## CHLRE_09g388200v5 Uncharacterized protein in Chlamydomonas reinhardtii

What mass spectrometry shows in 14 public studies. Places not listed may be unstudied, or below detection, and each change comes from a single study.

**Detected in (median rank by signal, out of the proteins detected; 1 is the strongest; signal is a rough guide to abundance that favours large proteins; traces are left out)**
- cultured cells | no. 150 of 2600 (11 studies, middle half 140 to 220)

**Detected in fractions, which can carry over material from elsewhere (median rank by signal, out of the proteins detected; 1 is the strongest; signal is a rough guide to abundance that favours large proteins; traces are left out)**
- cultured cells, thylakoids | no. 200 of 2200 (1 study)
- cultured cells, nucleus | no. 120 of 460 (1 study)
- cultured cells, membranes | no. 360 of 1800 (1 study)

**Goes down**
- very low CO2 (24 h) vs high CO2, in wild type [Chlamydomonas reinhardtii CC-4349 cells grown photoautotrophically]: 1.9x (n=6)